## Protein content of human SCC61 head and neck squamous carcinoma cells (rows 1–300 of 3306)

SCC61 is a human head and neck squamous cell carcinoma line derived from a tongue tumour and used as a radiosensitive reference line. Cells were grown under standard culture conditions and whole-cell protein extracts were digested in gel and analysed by label-free mass spectrometry.

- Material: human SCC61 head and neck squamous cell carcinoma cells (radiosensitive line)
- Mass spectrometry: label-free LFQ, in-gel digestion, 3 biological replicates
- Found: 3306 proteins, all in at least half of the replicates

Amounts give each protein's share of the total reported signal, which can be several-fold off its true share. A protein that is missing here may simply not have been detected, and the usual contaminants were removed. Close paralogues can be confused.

| rank | gene | protein | abundance (ppm) |
| --- | --- | --- | --- |
| 1 | ACTG1 | Actin, cytoplasmic 2 | 52000 |
| 2 | ENO1 | Alpha-enolase | 20000 |
| 3 | FLNA | Filamin A | 19000 |
| 4 | GAPDH | Glyceraldehyde-3-phosphate dehydrogenase | 18000 |
| 5 | HSP90AB1 | Heat shock protein HSP 90-beta | 17000 |
| 6 | ALDOA | Fructose-bisphosphate aldolase A | 16000 |
| 7 | ANXA2 | Annexin A2 | 16000 |
| 8 | LDHA | L-lactate dehydrogenase A chain | 14000 |
| 9 | EEF1A1 | Elongation factor 1-alpha 1 | 14000 |
| 10 | MYH9 | Myosin-9 | 13000 |
| 11 | EEF2 | Elongation factor 2 | 12000 |
| 12 | ANXA1 | Annexin A1 | 11000 |
| 13 | HSPA8 | Heat shock cognate 71 kDa protein | 10000 |
| 14 | PGK1 | Phosphoglycerate kinase 1 | 9900 |
| 15 | FLNB | Filamin-B | 9400 |
| 16 | PLEC | Plectin | 9100 |
| 17 | TUBA1B | Tubulin alpha-1B chain | 8700 |
| 18 | PKM | Pyruvate kinase PKM | 8600 |
| 19 | ACTN4 | Alpha-actinin-4 | 7500 |
| 20 | TUBB4B | Tubulin beta-4B chain | 7300 |
| 21 | TPM3 | Tropomyosin alpha-3 chain | 6500 |
| 22 | TPI1 | Triosephosphate isomerase | 6200 |
| 23 | KRT18 | Keratin, type I cytoskeletal 18 | 6200 |
| 24 | AHNAK | Neuroblast differentiation-associated protein AHNAK | 5700 |
| 25 | HSPA5 | Endoplasmic reticulum chaperone BiP | 5200 |
| 26 | PRDX1 | Peroxiredoxin-1 | 5100 |
| 27 | PPIA | Peptidyl-prolyl cis-trans isomerase A | 4900 |
| 28 | RPL4 | Large ribosomal subunit protein uL4 | 4900 |
| 29 | RPL7 | Large ribosomal subunit protein uL30 | 4800 |
| 30 | HSPD1 | 60 kDa heat shock protein, mitochondrial | 4800 |
| 31 | HSP90B1 | Endoplasmin | 4800 |
| 32 | HSP90AA1 | Heat shock protein HSP 90-alpha | 4700 |
| 33 | YWHAZ | 14-3-3 protein zeta/delta | 4700 |
| 34 | NCL | Nucleolin | 4400 |
| 35 | EEF1G | Elongation factor 1-gamma | 4300 |
| 36 | VCP | Transitional endoplasmic reticulum ATPase | 3900 |
| 37 | PDLIM1 | PDZ and LIM domain protein 1 | 3900 |
| 38 | MSN | Moesin | 3800 |
| 39 | PGAM1 | Phosphoglycerate mutase 1 | 3800 |
| 40 | EIF4A1 | Eukaryotic initiation factor 4A-I | 3800 |
| 41 | RAN | GTP-binding nuclear protein Ran | 3700 |
| 42 | RPSA | 40S ribosomal protein SA | 3700 |
| 43 | FSCN1 | Fascin | 3700 |
| 44 | YBX1 | Y-box-binding protein 1 | 3700 |
| 45 | RPS4X | Small ribosomal subunit protein eS4, X isoform | 3600 |
| 46 | RPS3A | Small ribosomal subunit protein eS1 | 3600 |
| 47 | RPL7A | Large ribosomal subunit protein eL8 | 3600 |
| 48 | RPS9 | 40S ribosomal protein S9 | 3600 |
| 49 | LMNA | Prelamin-A/C | 3600 |
| 50 | LDHB | L-lactate dehydrogenase B chain | 3600 |
| 51 | RPS3 | Small ribosomal subunit protein uS3 | 3300 |
| 52 | SLC3A2 | 4F2 cell-surface antigen heavy chain | 3300 |
| 53 | RPL13 | Large ribosomal subunit protein eL13 | 3200 |
| 54 | EZR | Ezrin | 3100 |
| 55 | RACK1 | Small ribosomal subunit protein RACK1 | 3100 |
| 56 | SET | Protein SET | 3100 |
| 57 | CFL1 | Cofilin-1 | 3100 |
| 58 | RPS8 | Small ribosomal subunit protein eS8 | 3100 |
| 59 | YWHAE | 14-3-3 protein epsilon | 3100 |
| 60 | AHCY | Adenosylhomocysteinase | 3000 |
| 61 | TKT | Transketolase | 3000 |
| 62 | HNRNPA2B1 | Heterogeneous nuclear ribonucleoproteins A2/B1 | 3000 |
| 63 | RPS6 | Small ribosomal subunit protein eS6 | 2900 |
| 64 | RPS2 | Small ribosomal subunit protein uS5 | 2900 |
| 65 | SFN | 14-3-3 protein sigma | 2700 |
| 66 | NPM1 | Nucleophosmin | 2700 |
| 67 | RPL8 | Large ribosomal subunit protein uL2 | 2700 |
| 68 | RPL18 | 60S ribosomal protein L18 | 2700 |
| 69 | RPL6 | Large ribosomal subunit protein eL6 | 2600 |
| 70 | GSTP1 | Glutathione S-transferase P | 2600 |
| 71 | RPLP0 | Large ribosomal subunit protein uL10 | 2500 |
| 72 | CLTC | Clathrin heavy chain 1 | 2500 |
| 73 | LASP1 | LIM and SH3 domain protein 1 | 2500 |
| 74 | RPL15 | Large ribosomal subunit protein eL15 | 2500 |
| 75 | EEF1D | Elongation factor 1-delta | 2400 |
| 76 | PFN1 | Profilin-1 | 2400 |
| 77 | HSPA1B | Heat shock 70 kDa protein 1B | 2300 |
| 78 | VCL | Vinculin | 2200 |
| 79 | RPS7 | Small ribosomal subunit protein eS7 | 2200 |
| 80 | CALR | Calreticulin | 2200 |
| 81 | FASN | Fatty acid synthase | 2200 |
| 82 | PA2G4 | Proliferation-associated protein 2G4 | 2100 |
| 83 | HNRNPA1 | Heterogeneous nuclear ribonucleoprotein A1 | 2100 |
| 84 | ALDH1A3 | Retinaldehyde dehydrogenase 3 | 2100 |
| 85 | PABPC1 | Polyadenylate-binding protein 1 | 2100 |
| 86 | ANXA5 | Annexin A5 | 2100 |
| 87 | MDH2 | Malate dehydrogenase, mitochondrial | 2100 |
| 88 | RPS27A | Ubiquitin-ribosomal protein eS31 fusion protein | 2000 |
| 89 | TPM4 | Tropomyosin alpha-4 chain | 2000 |
| 90 | IQGAP1 | Ras GTPase-activating-like protein IQGAP1 | 2000 |
| 91 | CKAP4 | Cytoskeleton-associated protein 4 | 2000 |
| 92 | P4HB | Protein disulfide-isomerase | 2000 |
| 93 | ITGB4 | Integrin beta-4 | 1900 |
| 94 | HNRNPK | Heterogeneous nuclear ribonucleoprotein K | 1900 |
| 95 | CLIC1 | Chloride intracellular channel protein 1 | 1900 |
| 96 | RPL23A | Large ribosomal subunit protein uL23 | 1900 |
| 97 | ACTC1 | Actin, alpha cardiac muscle 1 | 1900 |
| 98 | RPS5 | 40S ribosomal protein S5 | 1900 |
| 99 | ANXA8L1 | Annexin A8-like protein 1 | 1900 |
| 100 | PDIA6 | Protein disulfide-isomerase A6 | 1900 |
| 101 | S100A11 | Protein S100-A11 | 1900 |
| 102 | HMGB1 | High mobility group protein B1 | 1800 |
| 103 | SPTAN1 | Spectrin alpha chain, non-erythrocytic 1 | 1700 |
| 104 | ACTN1 | Alpha-actinin-1 | 1700 |
| 105 | UBA1 | Ubiquitin-like modifier-activating enzyme 1 | 1700 |
| 106 | RPL17 | 60S ribosomal protein L17 | 1700 |
| 107 | PDIA3 | Protein disulfide-isomerase A3 | 1600 |
| 108 | CANX | Calnexin | 1600 |
| 109 | KPNB1 | Importin subunit beta-1 | 1600 |
| 110 | HNRNPD | Heterogeneous nuclear ribonucleoprotein D0 | 1600 |
| 111 | NME1-NME2 | Nucleoside diphosphate kinase | 1600 |
| 112 | TUFM | Elongation factor Tu, mitochondrial | 1600 |
| 113 | SERPINB5 | Serpin B5 | 1600 |
| 114 | PLS3 | Plastin-3 | 1500 |
| 115 | MYOF | Myoferlin | 1500 |
| 116 | RPL14 | Large ribosomal subunit protein eL14 | 1500 |
| 117 | DYNC1H1 | Cytoplasmic dynein 1 heavy chain 1 | 1500 |
| 118 | GANAB | Neutral alpha-glucosidase AB | 1500 |
| 119 | HSPA9 | Stress-70 protein, mitochondrial | 1500 |
| 120 | HSPB1 | Heat shock protein beta-1 | 1500 |
| 121 | OLA1 | Obg-like ATPase 1 | 1500 |
| 122 | YWHAB | 14-3-3 protein beta/alpha | 1500 |
| 123 | TAGLN2 | Transgelin-2 | 1400 |
| 124 | EIF5A | Eukaryotic translation initiation factor 5A-1 | 1400 |
| 125 | EIF4G1 | Eukaryotic translation initiation factor 4 gamma 1 | 1400 |
| 126 | RPL10A | Large ribosomal subunit protein uL1 | 1400 |
| 127 | RPL10 | Large ribosomal subunit protein uL16 | 1400 |
| 128 | RPL13A | Large ribosomal subunit protein uL13 | 1400 |
| 129 | RPL19 | Ribosomal protein L19 | 1400 |
| 130 | RPS11 | Small ribosomal subunit protein uS17 | 1400 |
| 131 | RPS18 | Small ribosomal subunit protein uS13 | 1400 |
| 132 | RPL26 | Large ribosomal subunit protein uL24 | 1400 |
| 133 | RPL5 | Large ribosomal subunit protein uL18 | 1400 |
| 134 | RPS13 | Small ribosomal subunit protein uS15 | 1400 |
| 135 | HLA-A | HLA class I histocompatibility antigen, A alpha chain | 1400 |
| 136 | HNRNPU | Heterogeneous nuclear ribonucleoprotein U | 1300 |
| 137 | RPS16 | Small ribosomal subunit protein uS9 | 1300 |
| 138 | XRCC5 | X-ray repair cross-complementing protein 5 | 1300 |
| 139 | EIF3A | Eukaryotic translation initiation factor 3 subunit A | 1300 |
| 140 | TLN1 | Talin-1 | 1300 |
| 141 | EPPK1 | Epiplakin | 1300 |
| 142 | GPI | Glucose-6-phosphate isomerase | 1200 |
| 143 | PRDX6 | Peroxiredoxin-6 | 1200 |
| 144 | PSMD2 | 26S proteasome non-ATPase regulatory subunit 2 | 1200 |
| 145 | PSMA1 | Proteasome subunit alpha type-1 | 1200 |
| 146 | PSMA7 | Proteasome subunit alpha type-7 | 1200 |
| 147 | RRBP1 | Ribosome-binding protein 1 | 1200 |
| 148 | GCN1 | Stalled ribosome sensor GCN1 | 1200 |
| 149 | POP1 | Ribonucleases P/MRP protein subunit POP1 | 1200 |
| 150 | RPL18A | 60S ribosomal protein L18a | 1200 |
| 151 | TUBB | Tubulin beta chain | 1200 |
| 152 | RPL9 | 60S ribosomal protein L9 | 1200 |
| 153 | GOT2 | Aspartate aminotransferase, mitochondrial | 1200 |
| 154 | GARS1 | Glycine--tRNA ligase | 1200 |
| 155 | PCBP2 | Poly(rC)-binding protein 2 | 1200 |
| 156 | MAPRE1 | Microtubule-associated protein RP/EB family member 1 | 1200 |
| 157 | NSFL1C | NSFL1 cofactor p47 | 1100 |
| 158 | HNRNPH1 | Heterogeneous nuclear ribonucleoprotein H | 1100 |
| 159 | PARK7 | Parkinson disease protein 7 | 1100 |
| 160 | EPRS1 | Bifunctional glutamate/proline--tRNA ligase | 1100 |
| 161 | CCT2 | T-complex protein 1 subunit beta | 1100 |
| 162 | HSPH1 | Heat shock protein 105 kDa | 1100 |
| 163 | LRRC59 | Leucine-rich repeat-containing protein 59 | 1100 |
| 164 | TXN | Thioredoxin | 1100 |
| 165 | S100A6 | Protein S100-A6 | 1100 |
| 166 | PPIB | Peptidyl-prolyl cis-trans isomerase B | 1100 |
| 167 | TALDO1 | Transaldolase | 1100 |
| 168 | CSE1L | Exportin-2 | 1100 |
| 169 | SPTBN1 | Spectrin beta chain, non-erythrocytic 1 | 1100 |
| 170 | RPS19 | Small ribosomal subunit protein eS19 | 1100 |
| 171 | TPD52L2 | Tumor protein D54 | 1100 |
| 172 | SRSF2 | Serine/arginine-rich splicing factor 2 | 1100 |
| 173 | BCAP31 | B-cell receptor-associated protein 31 | 1100 |
| 174 | TPT1 | Translationally-controlled tumor protein | 1100 |
| 175 | MDH1 | Malate dehydrogenase, cytoplasmic | 1000 |
| 176 | PRKDC | DNA-dependent protein kinase catalytic subunit | 1000 |
| 177 | EIF3B | Eukaryotic translation initiation factor 3 subunit B | 1000 |
| 178 | RPL21 | Large ribosomal subunit protein eL21 | 1000 |
| 179 | ANXA3 | Annexin A3 | 1000 |
| 180 | NSUN2 | RNA cytosine C(5)-methyltransferase NSUN2 | 1000 |
| 181 | NELFE | Negative elongation factor E | 1000 |
| 182 | ITGA6 | Integrin alpha-6 | 1000 |
| 183 | DDX3X | ATP-dependent RNA helicase DDX3X | 1000 |
| 184 | EGFR | Epidermal growth factor receptor | 1000 |
| 185 | LRPPRC | Leucine-rich PPR motif-containing protein, mitochondrial | 990 |
| 186 | HNRNPC | Heterogeneous nuclear ribonucleoproteins C1/C2 | 990 |
| 187 | TARS1 | Threonine--tRNA ligase 1, cytoplasmic | 980 |
| 188 | ATP5F1B | ATP synthase F(1) complex subunit beta, mitochondrial | 980 |
| 189 | RPL28 | Large ribosomal subunit protein eL28 | 980 |
| 190 | RPL27 | Large ribosomal subunit protein eL27 | 980 |
| 191 | THBS1 | Thrombospondin-1 | 970 |
| 192 | CCT6A | T-complex protein 1 subunit zeta | 970 |
| 193 | NUDC | Nuclear migration protein nudC | 960 |
| 194 | HSPE1 | 10 kDa heat shock protein, mitochondrial | 960 |
| 195 | RPL3 | Large ribosomal subunit protein uL3 | 960 |
| 196 | TJP1 | Tight junction protein ZO-1 | 950 |
| 197 | TGM2 | Protein-glutamine gamma-glutamyltransferase 2 | 950 |
| 198 | STIP1 | Stress-induced-phosphoprotein 1 | 950 |
| 199 | EIF2S2 | Eukaryotic translation initiation factor 2 subunit 2 | 940 |
| 200 | RANBP1 | Ran-specific GTPase-activating protein | 940 |
| 201 | ACTR3 | Actin-related protein 3 | 940 |
| 202 | RPL11 | Large ribosomal subunit protein uL5 | 940 |
| 203 | YWHAG | 14-3-3 protein gamma | 930 |
| 204 | ARHGDIA | Rho GDP-dissociation inhibitor 1 | 930 |
| 205 | RPL12 | Large ribosomal subunit protein uL11 | 910 |
| 206 | CAP1 | Adenylyl cyclase-associated protein 1 | 890 |
| 207 | RPLP2 | Large ribosomal subunit protein P2 | 890 |
| 208 | H4C1 | Histone H4 | 890 |
| 209 | TJP2 | Tight junction protein 2 | 880 |
| 210 | XRCC6 | X-ray repair cross-complementing protein 6 | 880 |
| 211 | HSPA4 | Heat shock 70 kDa protein 4 | 870 |
| 212 | RPL31 | Large ribosomal subunit protein eL31 | 870 |
| 213 | HNRNPF | Heterogeneous nuclear ribonucleoprotein F | 870 |
| 214 | SERPINH1 | Serpin H1 | 860 |
| 215 | SRSF6 | Serine/arginine-rich splicing factor 6 | 850 |
| 216 | RPL35 | Large ribosomal subunit protein uL29 | 830 |
| 217 | DDX5 | Probable ATP-dependent RNA helicase DDX5 | 830 |
| 218 | H1-2 | Histone H1.2 | 820 |
| 219 | PSMD11 | 26S proteasome non-ATPase regulatory subunit 11 | 820 |
| 220 | RCN1 | Reticulocalbin-1 | 810 |
| 221 | RPN1 | Dolichyl-diphosphooligosaccharide--protein glycosyltransferase subunit 1 | 810 |
| 222 | NPEPPS | Puromycin-sensitive aminopeptidase | 800 |
| 223 | NACA | Nascent polypeptide-associated complex subunit alpha | 800 |
| 224 | CTNNA1 | Catenin alpha-1 | 800 |
| 225 | CCT4 | T-complex protein 1 subunit delta | 790 |
| 226 | SLK | STE20-like serine/threonine-protein kinase | 790 |
| 227 | SYNCRIP | Heterogeneous nuclear ribonucleoprotein Q | 790 |
| 228 | SERBP1 | SERPINE1 mRNA-binding protein 1 | 790 |
| 229 | LAMC2 | Laminin subunit gamma-2 | 780 |
| 230 | ATP5F1A | ATP synthase F(1) complex subunit alpha, mitochondrial | 770 |
| 231 | PCBP1 | Poly(rC)-binding protein 1 | 770 |
| 232 | PCNA | Proliferating cell nuclear antigen | 760 |
| 233 | CCT8 | T-complex protein 1 subunit theta | 760 |
| 234 | PPA1 | Inorganic pyrophosphatase | 760 |
| 235 | NAMPT | Nicotinamide phosphoribosyltransferase | 760 |
| 236 | PEBP1 | Phosphatidylethanolamine-binding protein 1 | 760 |
| 237 | SLC7A5 | Large neutral amino acids transporter small subunit 1 | 760 |
| 238 | LGALS1 | Galectin-1 | 760 |
| 239 | RPL29 | Large ribosomal subunit protein eL29 | 750 |
| 240 | PRKCSH | Glucosidase 2 subunit beta | 740 |
| 241 | COTL1 | Coactosin-like protein | 740 |
| 242 | CS | Citrate synthase | 740 |
| 243 | NAP1L1 | Nucleosome assembly protein 1-like 1 | 740 |
| 244 | PLIN3 | Perilipin-3 | 730 |
| 245 | HSP90AB2P | Putative heat shock protein HSP 90-beta 2 | 730 |
| 246 | RPL24 | 60S ribosomal protein L24 | 720 |
| 247 | RPS23 | Small ribosomal subunit protein uS12 | 710 |
| 248 | FH | Fumarate hydratase, mitochondrial | 710 |
| 249 | EIF4B | Eukaryotic translation initiation factor 4B | 710 |
| 250 | RPS14 | Small ribosomal subunit protein uS11 | 710 |
| 251 | RPL27A | Large ribosomal subunit protein uL15 | 710 |
| 252 | RAB1A | Ras-related protein Rab-1A | 710 |
| 253 | RPL35A | Large ribosomal subunit protein eL33 | 700 |
| 254 | PSMA5 | Proteasome subunit alpha type-5 | 700 |
| 255 | CAND1 | Cullin-associated NEDD8-dissociated protein 1 | 700 |
| 256 | YWHAQ | 14-3-3 protein theta | 690 |
| 257 | MAT2A | S-adenosylmethionine synthase isoform type-2 | 690 |
| 258 | IPO5 | Importin-5 | 690 |
| 259 | SSB | Lupus La protein | 690 |
| 260 | PSMA2 | Proteasome subunit alpha type | 690 |
| 261 | PSMB1 | Proteasome subunit beta type-1 | 690 |
| 262 | RPS25 | Small ribosomal subunit protein eS25 | 690 |
| 263 | PSMC4 | 26S proteasome regulatory subunit 6B | 690 |
| 264 | G3BP1 | Ras GTPase-activating protein-binding protein 1 | 680 |
| 265 | SLC25A5 | ADP/ATP translocase 2 | 680 |
| 266 | MTHFD1 | C-1-tetrahydrofolate synthase, cytoplasmic | 680 |
| 267 | RPL23 | Large ribosomal subunit protein uL14 | 680 |
| 268 | RANGAP1 | Ran GTPase-activating protein 1 | 680 |
| 269 | RPS26 | Small ribosomal subunit protein eS26 | 670 |
| 270 | EIF4H | Eukaryotic translation initiation factor 4H | 670 |
| 271 | RPS10-NUDT3 | Protein RPS10-NUDT3 | 670 |
| 272 | EEF1B2 | Elongation factor 1-beta | 670 |
| 273 | PSMC2 | 26S proteasome regulatory subunit 7 | 660 |
| 274 | RPS20 | Small ribosomal subunit protein uS10 | 660 |
| 275 | PDCD6IP | Programmed cell death 6-interacting protein | 650 |
| 276 | TFRC | Transferrin receptor protein 1 | 650 |
| 277 | LAMB3 | Laminin subunit beta-3 | 650 |
| 278 | OAT | Ornithine aminotransferase, mitochondrial | 650 |
| 279 | ATIC | Bifunctional purine biosynthesis protein ATIC | 650 |
| 280 | CCT5 | T-complex protein 1 subunit epsilon | 650 |
| 281 | ELAVL2 | ELAV-like protein 2 | 640 |
| 282 | CHMP4B | Charged multivesicular body protein 4b | 640 |
| 283 | PSMB5 | Proteasome subunit beta type-5 | 640 |
| 284 | PSMA6 | Proteasome subunit alpha type | 640 |
| 285 | EIF3G | Eukaryotic translation initiation factor 3 subunit G | 640 |
| 286 | PYGL | Glycogen phosphorylase, liver form | 630 |
| 287 | CNN2 | Calponin-2 | 630 |
| 288 | TXNDC5 | Thioredoxin domain-containing protein 5 | 630 |
| 289 | RPL34 | Large ribosomal subunit protein eL34 | 630 |
| 290 | ANP32B | Acidic leucine-rich nuclear phosphoprotein 32 family member B | 620 |
| 291 | MYO1B | Unconventional myosin-Ib | 610 |
| 292 | PSMD7 | 26S proteasome non-ATPase regulatory subunit 7 | 610 |
| 293 | RPS17 | Small ribosomal subunit protein eS17 | 610 |
| 294 | RPL32 | 60S ribosomal protein L32 | 610 |
| 295 | CDK1 | Cyclin-dependent kinase 1 | 610 |
| 296 | KTN1 | Kinectin | 610 |
| 297 | H2AC20 | Histone H2A type 2-C | 610 |
| 298 | SRSF3 | Serine/arginine-rich splicing factor 3 | 600 |
| 299 | HDLBP | Vigilin | 600 |
| 300 | IPO7 | Importin-7 | 600 |

Cytoplasmic actin leads the list, followed by glycolytic enzymes such as enolase, GAPDH, aldolase and lactate dehydrogenase A, and by cytoskeletal crosslinkers like filamin A and plectin. Annexins A1 and A2 and keratin 18 fit an epithelial carcinoma origin.